Gallus gallus NUDT15, Nudix hydrolase 15

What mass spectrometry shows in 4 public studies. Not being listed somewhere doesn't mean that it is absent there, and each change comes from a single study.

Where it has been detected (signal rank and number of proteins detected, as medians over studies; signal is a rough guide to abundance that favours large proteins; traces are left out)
liver: rank 2600 of 5300 (1 study)
bursa of Fabricius (Gallus gallus with Reticuloendotheliosis virus): rank 3400 of 5600 (1 study)
DT40 cells: rank 3300 of 5100 (2 studies, 2800 to 3900)